Title: Caenorhabditis elegans ham-3 (SWI/SNF chromatin-remodeling accessory subunit 1)

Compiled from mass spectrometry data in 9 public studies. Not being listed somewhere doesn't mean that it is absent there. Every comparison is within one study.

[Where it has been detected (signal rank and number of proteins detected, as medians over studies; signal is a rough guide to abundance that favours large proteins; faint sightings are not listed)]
* whole organism  #2500 of 5300 (1 study)
* whole animal  #2800 of 6000 (1 study)
* dauer larva  #2100 of 3100 (1 study)
* young adult  #3200 of 5200 (2 studies, 2900 to 3500)
* L4 larva  #4200 of 6000 (1 study)

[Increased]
* day 6 vs day 0, wild type [insoluble protein aggregates from Caenorhabditis elegans]: 2.7-fold (n=3)
* added Hsp16.2 vs no added chaperone [insoluble fraction of lysate from non-synchronized hsp-17 deletion Caenorhabditis elegans heated at 37 °C]: 2.3-fold (n=4)
* adult day 12 vs adult day 2, both control RNAi [whole adult Caenorhabditis elegans worms fed E. coli HT115]: 1.6-fold (n=5)